TSPAN14, Tetraspanin-14 in Homo sapiens (entries 1 to 220 of 441)

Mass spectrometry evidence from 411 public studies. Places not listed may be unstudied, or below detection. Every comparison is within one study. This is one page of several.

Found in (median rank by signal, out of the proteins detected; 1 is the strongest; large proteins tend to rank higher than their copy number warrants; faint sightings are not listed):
• lentoid bodies | no. 240 of 8700 (1 study)
• high-grade glioma | no. 370 of 4600 (1 study)
• umbilical cord blood | no. 290 of 2200 (1 study)
• skin-derived mast cells | no. 440 of 4100 (1 study)
• ECRF24 cells | no. 720 of 3300 (1 study)
• ileum | no. 740 of 3500 (1 study)
• saliva | no. 460 of 1000 (1 study)
• IMR-90 cells | no. 1400 of 7500 (1 study)
• Caki-1 cells | no. 860 of 2300 (2 studies, 580 to 1100)
• 786-O cells | no. 840 of 2200 (1 study)
• saliva (microbial community with Homo sapiens) | no. 720 of 1400 (1 study)
• blood platelets | no. 1100 of 2600 (4 studies, 860 to 1600)
• COR-L24 cells | no. 2000 of 8500 (1 study)
• ACHN cells | no. 1300 of 3400 (1 study)
• A549-ACE2 cells (Homo sapiens with Severe acute respiratory syndrome-related coronavirus) | no. 1700 of 5700 (1 study)
• blood neutrophils | no. 1400 of 3900 (8 studies, middle half 1300 to 1600)
• Panc-1 cells | no. 1900 of 6600 (2 studies, 290 to 3500)
• BT12 cells | no. 1200 of 2400 (1 study)
• occipital artery | no. 1600 of 4200 (1 study)
• placenta barrier model | no. 2000 of 7000 (1 study)
• CFPAC-1 cells | no. 1200 of 2200 (2 studies, 1000 to 1300)
• Caki-2 cells | no. 1400 of 3300 (1 study)
• SU.86.86 cells | no. 2300 of 7900 (1 study)
• BxPC-3 cells | no. 1200 of 2400 (1 study)
• platelets | no. 1500 of 3500 (4 studies, 920 to 2300)
• cultured adipocytes | no. 2000 of 6000 (1 study)
• neutrophils | no. 1500 of 3200 (3 studies, 920 to 1900)
• lung microvascular endothelial cells | no. 1800 of 4600 (1 study)
• intermediate monocytes | no. 1800 of 4100 (1 study)
• induced hepatocytes | no. 2100 of 5900 (1 study)
• hepatocyte-like cells | no. 1600 of 3300 (1 study)
• CD34+ bone marrow cells | no. 1800 of 4100 (1 study)
• peripheral blood mononuclear cells | no. 2300 of 6500 (2 studies, 1200 to 3400)
• HPAF-II cells | no. 1500 of 2700 (1 study)
• temporal artery | no. 1900 of 4200 (1 study)
• colon mucosa | no. 1700 of 3300 (1 study)
• A549-ACE2 cells (Homo sapiens with Severe acute respiratory syndrome coronavirus 2) | no. 2400 of 6000 (2 studies, 2200 to 2500)
• iPSC-derived macrophages | no. 2900 of 9100 (1 study)
• hepatic progenitor cells | no. 1800 of 3400 (1 study)
• A549-ACE2 cells | no. 2400 of 6000 (2 studies, 2000 to 2800)
• heart | no. 2000 of 4200 (1 study)
• CD4+CCR6+ T cells | no. 2200 of 5000 (1 study)
• A549 cells (Homo sapiens with Severe acute respiratory syndrome coronavirus 2) | no. 1900 of 3600 (1 study)
• PL45 cells | no. 1600 of 2500 (1 study)
• MFM223 and MDA-MB-231 cells | no. 2600 of 6900 (1 study)
• proximal tubular epithelial cells | no. 2500 of 6400 (1 study)
• N/TERT-1 keratinocytes | no. 2700 of 6900 (1 study)
• craniopharyngioma | no. 2300 of 5300 (1 study)
• thoracic aorta | no. 2700 of 6800 (1 study)
• ovarian clear cell carcinoma cells | no. 2500 of 6100 (1 study)
• pelvis bone marrow | no. 2400 of 5500 (1 study)
• myotubes | no. 2300 of 4800 (1 study)
• MUTZ-3 cells | no. 2100 of 4200 (1 study)
• cardiac endothelial cells | no. 3000 of 8400 (1 study)
• skin organoid epidermis | no. 2800 of 7100 (1 study)
• skin mast cells | no. 1800 of 2900 (1 study)
• amniotic fluid cells | no. 1700 of 2700 (1 study)
• neural stem cell spheroids | no. 1700 of 2600 (1 study)
• iPSC-derived dopaminergic neurons | no. 3100 of 8800 (1 study)
• iris | no. 1800 of 2800 (1 study)
• adipose tissue mast cells | no. 1800 of 3000 (1 study)
• pleura | no. 2500 of 5500 (1 study)
• thymus | no. 1900 of 3100 (1 study)
• lung endothelial cells | no. 3200 of 8500 (1 study)
• sputum | no. 1700 of 2600 (1 study)
• blood | no. 2000 of 3400 (1 study)
• A549 cells (Homo sapiens with Simian adenovirus Y25 with Severe acute respiratory syndrome coronavirus 2) | no. 2800 of 6400 (1 study)
• blood outgrowth endothelial cells | no. 3200 of 8300 (1 study)
• peripheral blood AML blasts | no. 2600 of 5500 (1 study)
• kidney endothelial cells | no. 3300 of 8500 (1 study)
• KYSE-270 cells | no. 3200 of 8300 (1 study)
• endothelial colony forming cells | no. 3300 of 8300 (1 study)
• iPSC-derived neurons | no. 3300 of 8100 (3 studies, 360 to 3900)
• telencephalic organoids | no. 2800 of 5900 (1 study)
• pancreatic duct-like organoids | no. 2400 of 4200 (1 study)
• MDA-MB-231 cells | no. 3000 of 6900 (8 studies, middle half 2500 to 4400)
• brain endothelial cells | no. 3400 of 8500 (1 study)
• aortic endothelial cells | no. 3400 of 8600 (1 study)
• iPSC-derived microglia | no. 3000 of 6700 (2 studies, 2900 to 3100)
• HT-1080 cells | no. 3400 of 8500 (2 studies, 3000 to 3900)
• colorectal cancer organoids | no. 3000 of 6300 (2 studies, 2200 to 3700)
• HUVEC | no. 3300 of 7500 (4 studies, 2600 to 4600)
• umbilical vein endothelial cells | no. 2900 of 5900 (2 studies, 2200 to 3600)
• intestinal organoid monolayers (Homo sapiens with microbial community) | no. 3000 of 6300 (1 study)
• esophagus | no. 3000 of 6000 (1 study)
• liver | no. 2700 of 4900 (6 studies, 720 to 4400)
• A549 cells (Homo sapiens with Influenza B virus) | no. 2800 of 5300 (1 study)
• CD4+ T cells | no. 3400 of 7700 (2 studies, 3400 to 3500)
• cultured breast cell line | no. 3200 of 6900 (1 study)
• vertebra bone marrow | no. 2900 of 5400 (1 study)
• liver endothelial cells | no. 3600 of 8400 (1 study)
• brain microvascular endothelial cells | no. 2700 of 4900 (5 studies, 2200 to 3100)
• bile duct | no. 2700 of 4600 (1 study)
• low-density neutrophils | no. 2200 of 3200 (1 study)
• BLM cells | no. 3500 of 7700 (1 study)
• cortical organoids | no. 3100 of 6100 (1 study)
• HT-29 cells | no. 3900 of 9100 (3 studies, 3200 to 4300)
• 2-cell embryo | no. 3200 of 6100 (1 study)
• ovarian tumor | no. 3800 of 8900 (1 study)
• medulloblastoma | no. 3400 of 7200 (1 study)
• A549 cells | no. 3400 of 6700 (18 studies, middle half 2800 to 4000)
• peripheral blood leukemia cells | no. 3000 of 5500 (1 study)
• liver sinusoidal endothelial cells | no. 3400 of 6800 (1 study)
• T cells | no. 2800 of 4800 (4 studies, 2600 to 3500)
• melanoma | no. 3500 of 7400 (2 studies, 3000 to 4100)
• dermal microvascular endothelial cells | no. 3300 of 6500 (1 study)
• dermal fibroblasts | no. 3300 of 6200 (2 studies, 3200 to 3400)
• neural progenitor cells | no. 3500 of 6700 (2 studies, 3100 to 3900)
• WaGa cells (Homo sapiens with Merkel cell polyomavirus) | no. 2700 of 4000 (1 study)
• keratinocytes | no. 2700 of 4100 (2 studies, 2700 to 2800)
• naive T cells | no. 3100 of 5400 (1 study)
• hESC-derived organoids | no. 3600 of 7200 (1 study)
• A375R cells | no. 3200 of 5600 (1 study)
• K029A cells | no. 3400 of 6300 (1 study)
• A375 cells | no. 3600 of 6800 (7 studies, 2700 to 5700)
• skin | no. 3000 of 4800 (1 study)
• AML blasts | no. 3100 of 5000 (1 study)
• microglia | no. 3700 of 7200 (1 study)
• HFF-1 cells | no. 3500 of 6500 (2 studies, 1300 to 5800)
• Calu-3 cells | no. 3800 of 7400 (2 studies)
• SK-MEL-147 cells | no. 3900 of 8000 (1 study)
• Huh7 cells | no. 4000 of 8200 (5 studies, 3300 to 5100)
• organotypic epidermis | no. 3600 of 6700 (1 study)
• jejunal enteroids | no. 3600 of 6700 (1 study)
• myocardium | no. 3400 of 6000 (1 study)
• HepG2 cells | no. 3900 of 7700 (11 studies, middle half 3300 to 4700)
• pericytes (Homo sapiens with Severe acute respiratory syndrome coronavirus 2) | no. 3600 of 6500 (1 study)
• NCI-H660 cells | no. 4300 of 9500 (1 study)
• cerebral organoids | no. 3100 of 4700 (1 study)
• Calu-3 cells (Homo sapiens with Severe acute respiratory syndrome coronavirus 2) | no. 3900 of 7400 (3 studies, 3800 to 5000)
• mesangial cells | no. 3800 of 6800 (1 study)
• jejunal mucosa | no. 3700 of 6400 (1 study)
• hTERT RPE-1 cells | no. 4000 of 7800 (2 studies, 3900 to 4200)
• pericytes (Homo sapiens with Human immunodeficiency virus 1 with Severe acute respiratory syndrome coronavirus 2) | no. 3700 of 6500 (1 study)
• neural stem cells | no. 4200 of 8400 (2 studies)
• iPSC-derived cardiomyocytes | no. 3700 of 6500 (3 studies, 2400 to 4200)
• bladder cancer cell lines | no. 3200 of 4900 (1 study)
• T24 cells | no. 4100 of 7700 (2 studies, 3800 to 4300)
• DLD-1 cells | no. 4500 of 9300 (2 studies, 3900 to 5000)
• NCI-H1568 cells | no. 3900 of 7200 (1 study)
• SW1463 cells | no. 4300 of 8600 (1 study)
• double-positive cells | no. 3500 of 5800 (1 study)
• WM239A cells | no. 4000 of 7200 (1 study)
• VCaP cells | no. 3800 of 6300 (2 studies, 3000 to 4600)
• colon goblet cells | no. 3900 of 6800 (1 study)
• NALM-6 cells | no. 4300 of 8100 (1 study)
• HCT116 cells | no. 4100 of 7400 (11 studies, middle half 3400 to 5000)
• NCI-H2030 cells | no. 4300 of 7900 (1 study)
• LM2 cells | no. 4100 of 7400 (1 study)
• differentiated neural progenitor cells | no. 3700 of 5900 (1 study)
• OVCAR-3 cells | no. 4500 of 8700 (2 studies, 4000 to 5000)
• THP-1 cells | no. 3800 of 6300 (4 studies, 2200 to 4600)
• colorectal tumor | no. 4100 of 7000 (2 studies, 2500 to 5600)
• bronchial epithelial cells | no. 3600 of 5500 (1 study)
• bronchial epithelial cells (Homo sapiens with Severe acute respiratory syndrome coronavirus 2) | no. 3600 of 5400 (1 study)
• bronchial epithelial cells (Homo sapiens with Severe acute respiratory syndrome-related coronavirus) | no. 3600 of 5400 (1 study)
• AML cells | no. 3900 of 6300 (2 studies, 3600 to 4100)
• CD8+ CAR-T cells | no. 3900 of 6400 (1 study)
• MCF10A cells | no. 4200 of 7200 (3 studies, 3500 to 4800)
• SK-MEL-28 cells | no. 5100 of 11000 (1 study)
• lung | no. 4600 of 8800 (3 studies, 1300 to 6000)
• giant cell tumor of bone cells | no. 4100 of 7000 (1 study)
• monocyte-derived macrophages | no. 3800 of 5800 (4 studies, 2700 to 4200)
• GSC456 glioblastoma stem cells | no. 4100 of 7000 (1 study)
• kidney tubulointerstitium | no. 4100 of 6800 (1 study)
• intestinal epithelial cell monolayers | no. 3700 of 5500 (1 study)
• induced neurons | no. 4300 of 7600 (3 studies, 3900 to 4900)
• MelJuSo cells | no. 4100 of 6700 (1 study)
• neurons | no. 3800 of 5800 (1 study)
• induced pluripotent stem cells | no. 4400 of 7800 (7 studies, 1500 to 5200)
• HMC3 cells | no. 4500 of 8100 (2 studies, 3700 to 5300)
• synovial membrane | no. 4200 of 7000 (1 study)
• iPSC-derived astrocytes (Homo sapiens with JC polyomavirus) | no. 4400 of 7600 (1 study)
• cholangiocytes | no. 4300 of 7500 (1 study)
• pericytes | no. 4100 of 6500 (1 study)
• U2OS cells | no. 4700 of 8300 (4 studies, 3900 to 6100)
• OECM-1 cells | no. 4200 of 6700 (1 study)
• iPSC-derived neuronal cells | no. 4500 of 7600 (1 study)
• stem cell-derived cerebral organoids | no. 3900 of 5600 (1 study)
• fibroblasts | no. 4500 of 7600 (1 study)
• pancreatic tumor | no. 4700 of 8200 (2 studies, 3300 to 6100)
• ARPE-19 cells | no. 4200 of 6600 (2 studies, 3300 to 5200)
• iPSC-derived endothelial cells | no. 4300 of 6700 (1 study)
• retinal pigment epithelium | no. 4400 of 7100 (1 study)
• Caco-2 cells | no. 4500 of 7400 (1 study)
• SKOV3-IP1 cells | no. 4200 of 6300 (1 study)
• SK-MEL-2 cells | no. 4300 of 6600 (1 study)
• skin fibroblasts | no. 4500 of 7300 (2 studies, 2800 to 6300)
• luminal progenitor cells | no. 4000 of 5800 (1 study)
• HEK293 cells | no. 5200 of 9500 (2 studies, 3000 to 7400)
• K562 cells | no. 4600 of 7600 (6 studies, 4100 to 5300)
• patient-derived tumoroids | no. 4400 of 6600 (1 study)
• PEO1 cells | no. 4200 of 6300 (1 study)
• osteoblasts | no. 4500 of 7100 (1 study)
• Caco-2 cells (Homo sapiens with Severe acute respiratory syndrome coronavirus 2) | no. 4600 of 7400 (1 study)
• LX-2 cells | no. 4600 of 7300 (2 studies, 4000 to 5100)
• LPS141 cells | no. 4900 of 8200 (1 study)
• A549 cells (Homo sapiens with Influenza A virus) | no. 4600 of 7100 (2 studies, 3200 to 5900)
• OV231 cells | no. 4600 of 7200 (1 study)
• H441 cells | no. 4700 of 7600 (1 study)
• D283 Med cells | no. 5300 of 9600 (1 study)
• Jurkat cells | no. 4700 of 7500 (6 studies, 3200 to 5600)
• MIA PaCa-2 cells | no. 4800 of 7700 (2 studies, 4600 to 5000)
• liver metastasis | no. 4600 of 7000 (1 study)
• Ramos cells | no. 4500 of 6800 (1 study)
• U1 cells (Homo sapiens with Human immunodeficiency virus 1) | no. 4500 of 6400 (1 study)
• prostate cancer organoids | no. 4700 of 7100 (1 study)
• SH-SY5Y cells | no. 5100 of 8400 (3 studies, 400 to 5400)
• bone marrow mesenchymal stem cells | no. 4800 of 7100 (1 study)
• MCF-7 cells | no. 4900 of 7400 (5 studies, 4400 to 5900)
• iPSC-derived neural cells | no. 5200 of 8300 (1 study)
• embryoid bodies | no. 5400 of 9000 (1 study)
• head and neck squamous cell carcinoma tumor | no. 5500 of 9200 (1 study)
• A431 cells | no. 5100 of 8000 (2 studies, 5000 to 5200)
• gastric cancer cell lines | no. 5000 of 7500 (1 study)
• LNCaP cells | no. 5100 of 7700 (2 studies, 4500 to 5600)
• U937 cells | no. 5000 of 7300 (1 study)
• CD34+ hematopoietic stem/progenitor cells | no. 4900 of 7000 (1 study)
• OCI-Ly1 cells | no. 5200 of 7900 (1 study)
• prostate cancer cells | no. 5400 of 8400 (2 studies, 4100 to 6600)